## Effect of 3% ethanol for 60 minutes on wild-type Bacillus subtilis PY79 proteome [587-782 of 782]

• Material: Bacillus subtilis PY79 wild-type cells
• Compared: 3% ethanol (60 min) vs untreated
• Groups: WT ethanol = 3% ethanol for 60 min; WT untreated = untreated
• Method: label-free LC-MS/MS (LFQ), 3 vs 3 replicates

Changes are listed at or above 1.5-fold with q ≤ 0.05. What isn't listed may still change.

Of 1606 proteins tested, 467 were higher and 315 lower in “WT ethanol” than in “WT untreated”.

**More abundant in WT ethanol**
• ywbC – Uncharacterized protein YwbC — 2.3x, 3/3 agree
• yvaG – Uncharacterized oxidoreductase YvaG — 2.3x, 3/3 agree
• cspD – Cold shock protein CspD — 2.3x, 3/3 agree
• lutB – Lactate utilization protein B — 2.3x, 3/3 agree
• purT – Formate-dependent phosphoribosylglycinamide formyltransferase — 2.3x, 3/3 agree
• yugP – Putative membrane protease YugP — 2.3x, 3/3 agree
• sipT – Signal peptidase I T — 2.3x, 3/3 agree
• mapB – Methionine aminopeptidase 2 — 2.3x, 3/3 agree
• rarA – Replication-associated recombination protein A — 2.3x, 3/3 agree
• punA – Purine nucleoside phosphorylase 1 — 2.3x, 3/3 agree
• ythP – Uncharacterized ABC transporter ATP-binding protein YthP — 2.3x, 3/3 agree
• bfmBAB – 2-oxoisovalerate dehydrogenase subunit beta — 2.3x, 3/3 agree
• uvrB – UvrABC system protein B — 2.3x, 3/3 agree
• htpG – Chaperone protein HtpG — 2.2x, 3/3 agree
• degS – Signal transduction histidine-protein kinase/phosphatase DegS — 2.2x, 3/3 agree
• lutA – Lactate utilization protein A — 2.2x, 3/3 agree
• nin – DNA-entry nuclease inhibitor — 2.2x, 3/3 agree
• serA – D-3-phosphoglycerate dehydrogenase — 2.2x, 3/3 agree
• yceG – Uncharacterized protein YceG — 2.2x, 3/3 agree
• lon1 – Lon protease 1 — 2.2x, 3/3 agree
• abh – Putative transition state regulator Abh — 2.2x, 3/3 agree
• ypuA – Uncharacterized protein YpuA — 2.2x, 3/3 agree
• gndA – 6-phosphogluconate dehydrogenase, NADP(+)-dependent, decarboxylating — 2.2x, 3/3 agree
• ykuU – Putative peroxiredoxin YkuU — 2.2x, 3/3 agree
• ydbP – Thioredoxin-like protein YdbP — 2.2x, 3/3 agree
• pgcA – Phosphoglucomutase — 2.2x, 3/3 agree
• sdhB – Succinate dehydrogenase iron-sulfur subunit — 2.2x, 3/3 agree
• suhB – Inositol-1-monophosphatase — 2.2x, 3/3 agree
• copZ – Copper chaperone CopZ — 2.2x, 3/3 agree
• greA – Transcription elongation factor GreA — 2.2x, 3/3 agree
• sufS – Cysteine desulfurase SufS — 2.2x, 3/3 agree
• htrA – Serine protease Do-like HtrA — 2.2x, 3/3 agree
• mntB – Manganese transport system ATP-binding protein MntB — 2.2x, 3/3 agree
• ytoP – Putative aminopeptidase YtoP — 2.2x, 3/3 agree
• ribT – Protein RibT — 2.2x, 3/3 agree
• ydjI – Uncharacterized protein YdjI — 2.2x, 3/3 agree
• yktB – UPF0637 protein YktB — 2.2x, 3/3 agree
• yrdC – Uncharacterized isochorismatase family protein YrdC — 2.1x, 3/3 agree
• yslB – Uncharacterized protein YslB — 2.1x, 3/3 agree
• rapJ – Response regulator aspartate phosphatase J — 2.1x, 3/3 agree
• cypB – Bifunctional cytochrome P450/NADPH--P450 reductase 2 — 2.1x, 3/3 agree
• ilvK – Branched-chain-amino-acid aminotransferase 2 — 2.1x, 3/3 agree
• yusU – Uncharacterized protein YusU — 2.1x, 3/3 agree
• ytxK – Uncharacterized protein YtxK — 2.1x, 3/3 agree
• flgM – Negative regulator of flagellin synthesis — 2.1x, 3/3 agree
• sufA – Uncharacterized protein SufA — 2.1x, 3/3 agree
• yjbM – GTP pyrophosphokinase YjbM — 2.1x, 3/3 agree
• floA – Flotillin-like protein FloA — 2.1x, 3/3 agree
• yceH – Uncharacterized protein YceH — 2.1x, 3/3 agree
• yubA – Putative transport protein YubA — 2.1x, 3/3 agree
• ywhA – Uncharacterized HTH-type transcriptional regulator YwhA — 2.1x, 3/3 agree
• lplJ – Lipoate-protein ligase LplJ — 2x, 3/3 agree
• aimA – Glutamate/serine transporter AimA — 2x, 3/3 agree
• ysdB – Sigma-w pathway protein YsdB — 2x, 3/3 agree
• phoH – PhoH-like protein — 2x, 3/3 agree
• ykpB – Uncharacterized oxidoreductase YkpB — 2x, 3/3 agree
• ogt – Methylated-DNA--protein-cysteine methyltransferase, constitutive — 2x, 3/3 agree
• azoR2 – FMN-dependent NADH:quinone oxidoreductase 2 — 2x, 3/3 agree
• yvaP – Uncharacterized HTH-type transcriptional regulator YvaP — 2x, 3/3 agree
• sigH – RNA polymerase sigma-H factor — 2x, 3/3 agree
• glcK – Glucokinase — 2x, 3/3 agree
• bdhA – (R,R)-butanediol dehydrogenase — 2x, 3/3 agree
• ymcA – Uncharacterized protein YmcA — 2x, 3/3 agree
• mntC – Manganese transport system membrane protein MntC — 2x, 3/3 agree
• ykuN – Probable flavodoxin 1 — 2x, 2/2 agree
• sufD – Iron-sulfur cluster assembly protein SufD — 1.9x, 3/3 agree
• feuA – Iron-uptake system-binding protein — 1.9x, 3/3 agree
• yrkL – Uncharacterized NAD(P)H oxidoreductase YrkL — 1.9x, 3/3 agree
• yjjA – Uncharacterized protein YjjA — 1.9x, 3/3 agree
• ytcJ – Putative amidohydrolase YtcJ — 1.9x, 3/3 agree
• yvcJ – Nucleotide-binding protein YvcJ — 1.9x, 3/3 agree
• yhdR – Putative aspartate aminotransferase YhdR — 1.9x, 3/3 agree
• ywlG – UPF0340 protein YwlG — 1.9x, 3/3 agree
• ywtE – 5-amino-6-(5-phospho-D-ribitylamino)uracil phosphatase YwtE — 1.9x, 3/3 agree
• moaE – Molybdopterin synthase catalytic subunit — 1.9x, 3/3 agree
• brxA – Bacilliredoxin BrxA — 1.9x, 3/3 agree
• iolU – scyllo-inositol 2-dehydrogenase (NADP(+)) IolU — 1.9x, 3/3 agree
• sufB – Iron-sulfur cluster assembly protein SufB — 1.9x, 3/3 agree
• ymaD – Uncharacterized protein YmaD — 1.8x, 3/3 agree
• yxeI – Penicillin V acylase — 1.8x, 3/3 agree
• yfmF – Fe(3+)-citrate import ATP-binding protein YfmF — 1.8x, 3/3 agree
• galE – UDP-glucose 4-epimerase — 1.8x, 3/3 agree
• rnr – Ribonuclease R — 1.8x, 3/3 agree
• yheG – Uncharacterized protein YheG — 1.8x, 3/3 agree
• bdr – Bacilliredoxin reductase Bdr — 1.8x, 3/3 agree
• ywlF – Putative sugar phosphate isomerase YwlF — 1.8x, 3/3 agree
• sufC – Vegetative protein 296 — 1.8x, 3/3 agree
• glvA – Maltose-6'-phosphate glucosidase — 1.8x, 3/3 agree
• fur – Ferric uptake regulation protein — 1.8x, 3/3 agree
• gudB – Cryptic catabolic NAD-specific glutamate dehydrogenase GudB — 1.8x, 3/3 agree
• rocR – Transcriptional activator RocR — 1.8x, 3/3 agree
• ycnE – Putative monooxygenase YcnE — 1.8x, 3/3 agree
• hisC – Histidinol-phosphate aminotransferase — 1.8x, 3/3 agree
• ygxA – Uncharacterized protein YgxA — 1.8x, 3/3 agree
• cah – Cephalosporin-C deacetylase — 1.8x, 3/3 agree
• ycsA – Probable tartrate dehydrogenase/decarboxylase — 1.8x, 3/3 agree
• glcT – PtsGHI operon antiterminator — 1.8x, 3/3 agree
• nudF – ADP-ribose pyrophosphatase — 1.8x, 3/3 agree
• thiE – Thiamine-phosphate synthase — 1.8x, 3/3 agree
• xerD – Tyrosine recombinase XerD — 1.8x, 3/3 agree
• ecsA – ABC-type transporter ATP-binding protein EcsA — 1.8x, 3/3 agree
• ydiF – Putative ATP-binding protein YdiF — 1.8x, 3/3 agree
• etfB – Electron transfer flavoprotein subunit beta — 1.8x, 3/3 agree
• lipA – Lipoyl synthase — 1.7x, 3/3 agree
• ytkA – Uncharacterized protein YtkA — 1.7x, 3/3 agree
• metE – 5-methyltetrahydropteroyltriglutamate--homocysteine methyltransferase — 1.7x, 3/3 agree
• ispG – 4-hydroxy-3-methylbut-2-en-1-yl diphosphate synthase (flavodoxin) — 1.7x, 3/3 agree
• thiM – Hydroxyethylthiazole kinase — 1.7x, 3/3 agree
• yvrH – Transcriptional regulatory protein YvrH — 1.7x, 3/3 agree
• remA – Extracellular matrix regulatory protein A — 1.7x, 3/3 agree
• yhbD – Uncharacterized protein YhbD — 1.7x, 3/3 agree
• ypmA – Uncharacterized protein YpmA — 1.7x, 3/3 agree
• yocH – Cell wall-binding protein YocH — 1.7x, 3/3 agree
• rsbRA – RsbT co-antagonist protein RsbRA — 1.7x, 3/3 agree
• ktrC – Ktr system potassium uptake protein C — 1.7x, 3/3 agree
• hom – Homoserine dehydrogenase — 1.7x, 3/3 agree
• mutL – DNA mismatch repair protein MutL — 1.7x, 3/3 agree
• gltC – Transcriptional dual regulator GltC — 1.7x, 3/3 agree
• dynA – Dynamin-like protein A — 1.7x, 3/3 agree
• yfkK – UPF0435 protein YfkK — 1.7x, 3/3 agree
• cspC – Cold shock protein CspC — 1.7x, 3/3 agree
• cysI – Sulfite reductase [NADPH] hemoprotein beta-component — 1.7x, 3/3 agree
• degU – Transcriptional regulatory protein DegU — 1.7x, 3/3 agree
• wprA – Cell wall-associated protease — 1.7x, 3/3 agree
• cysK – Cysteine synthase — 1.6x, 3/3 agree
• yqkB – Uncharacterized protein YqkB — 1.6x, 3/3 agree
• ylxM – UPF0122 protein YlxM — 1.6x, 3/3 agree
• bglC – Aryl-phospho-beta-D-glucosidase BglC — 1.6x, 3/3 agree
• sdhC – Succinate dehydrogenase cytochrome b558 subunit — 1.6x, 3/3 agree
• spo0J – Stage 0 sporulation protein J — 1.6x, 3/3 agree
• yitV – Putative esterase YitV — 1.6x, 3/3 agree
• yaaK – Nucleoid-associated protein YaaK — 1.6x, 3/3 agree
• ylaN – UPF0358 protein YlaN — 1.6x, 3/3 agree
• pta – Phosphate acetyltransferase — 1.6x, 3/3 agree
• serB – Phosphoserine phosphatase — 1.6x, 3/3 agree
• clpY – ATP-dependent protease ATPase subunit ClpY — 1.6x, 3/3 agree
• rsbU – Phosphoserine phosphatase RsbU — 1.6x, 3/3 agree
• disA – DNA integrity scanning protein DisA — 1.6x, 3/3 agree
• yqiG – Probable NADH-dependent flavin oxidoreductase YqiG — 1.6x, 3/3 agree
• zwf – Glucose-6-phosphate 1-dehydrogenase — 1.6x, 3/3 agree
• rok – Repressor Rok — 1.6x, 3/3 agree
• yfhJ – Uncharacterized protein YfhJ — 1.6x, 3/3 agree
• addA – ATP-dependent helicase/nuclease subunit A — 1.6x, 3/3 agree
• yrkA – UPF0053 protein YrkA — 1.6x, 3/3 agree
• ydbM – Putative acyl-CoA dehydrogenase YdbM — 1.6x, 3/3 agree
• ysnB – Probable metallophosphoesterase YsnB — 1.6x, 3/3 agree
• sufU – Zinc-dependent sulfurtransferase SufU — 1.5x, 3/3 agree
• dnaE – DNA polymerase III subunit alpha — 1.5x, 3/3 agree
• yvcI – Uncharacterized Nudix hydrolase YvcI — 1.5x, 3/3 agree
• ydjM – Uncharacterized protein YdjM — 1.5x, 3/3 agree
• yobK – Immunity protein YobK — 1.5x, 3/3 agree
• yvgK – Uncharacterized protein YvgK — 1.5x, 3/3 agree
• ydfG – Uncharacterized protein YdfG — 1.5x, 3/3 agree
• nrdR – Transcriptional repressor NrdR — 1.5x, 3/3 agree
• yrvD – Uncharacterized protein YrvD — 1.5x, 3/3 agree
• ylxF – FlaA locus 22.9 kDa protein — 1.5x, 3/3 agree
• pfyP – Blue-light photoreceptor — 1.5x, 3/3 agree
• secA – Protein translocase subunit SecA — 1.5x, 3/3 agree
• rnhC – Ribonuclease HIII — 1.5x, 3/3 agree
• ytkP – Probable cysteine synthase — 1.5x, 3/3 agree
• aroA – Protein AroA(G) — 1.5x, 3/3 agree
• yybB – Probable metallo-hydrolase YybB — 1.5x, 3/3 agree
• thrC – Threonine synthase — 1.5x, 3/3 agree
• proA – Gamma-glutamyl phosphate reductase — 1.5x, 3/3 agree
• nfrA2 – FMN reductase [NAD(P)H] — 1.5x, 3/3 agree
• ytpQ – UPF0354 protein YtpQ — 1.5x, 3/3 agree

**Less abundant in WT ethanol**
• polC – DNA polymerase III PolC-type — 1.5x, 3/3 agree
• atpG – ATP synthase gamma chain — 1.5x, 3/3 agree
• thyA1 – Thymidylate synthase 1 — 1.5x, 3/3 agree
• khpA – RNA-binding protein KhpA — 1.5x, 3/3 agree
• ymdB – 2',3'-cyclic-nucleotide 2'-phosphodiesterase — 1.5x, 3/3 agree
• atpA – ATP synthase subunit alpha — 1.5x, 3/3 agree
• tsf – Elongation factor Ts — 1.5x, 3/3 agree
• pdhA – Pyruvate dehydrogenase E1 component subunit alpha — 1.5x, 3/3 agree
• nusA – Transcription termination/antitermination protein NusA — 1.5x, 3/3 agree
• xseB – Exodeoxyribonuclease 7 small subunit — 1.5x, 3/3 agree
• yugH – Putative aminotransferase YugH — 1.5x, 3/3 agree
• comP – Sensor histidine kinase ComP — 1.5x, 2/2 agree
• murD – UDP-N-acetylmuramoylalanine--D-glutamate ligase — 1.5x, 3/3 agree
• scpB – Segregation and condensation protein B — 1.5x, 3/3 agree
• bglA – Aryl-phospho-beta-D-glucosidase BglA — 1.5x, 3/3 agree
• coaX – Type III pantothenate kinase — 1.5x, 3/3 agree
• yjhA – Uncharacterized lipoprotein YjhA — 1.5x, 3/3 agree
• rpmE – Large ribosomal subunit protein bL31 — 1.5x, 3/3 agree
• yeeB – Putative ATP-dependent helicase YeeB — 1.5x, 3/3 agree
• treP – PTS system trehalose-specific EIIBC component — 1.5x, 3/3 agree
• tagV – Polyisoprenyl-teichoic acid--peptidoglycan teichoic acid transferase TagV — 1.5x, 3/3 agree
• ynzC – UPF0291 protein YnzC — 1.5x, 3/3 agree
• hemAT – Heme-based aerotactic transducer HemAT — 1.5x, 3/3 agree
• glnA – Glutamine synthetase — 1.5x, 3/3 agree
• speA – Arginine decarboxylase — 1.5x, 3/3 agree
• pcrA – ATP-dependent DNA helicase PcrA — 1.5x, 3/3 agree
• prmC – Release factor glutamine methyltransferase — 1.5x, 3/3 agree
• rbsD – D-ribose pyranase — 1.5x, 3/3 agree
• yfmM – Uncharacterized ABC transporter ATP-binding protein YfmM — 1.5x, 3/3 agree
• rsmI – Ribosomal RNA small subunit methyltransferase I — 1.5x, 3/3 agree